Alpha-mannosidase 2C1 (I79_003606) in Cricetulus griseus

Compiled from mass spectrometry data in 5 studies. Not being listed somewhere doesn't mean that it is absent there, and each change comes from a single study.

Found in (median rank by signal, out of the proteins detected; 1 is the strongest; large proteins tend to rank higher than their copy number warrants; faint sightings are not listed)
* CHO-K1 cells  no. 660 of 3700 (4 studies, 290 to 1600)
* CHO cells  no. 750 of 1100 (1 study)
* CHO-K1GS cells  no. 1800 of 4700 (1 study)

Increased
* CHO-K1 cells from 2 L bioreactor fed-batch cultivations; day 7 vs day 3 of fed-batch cultivation: 1.8-fold (n=3)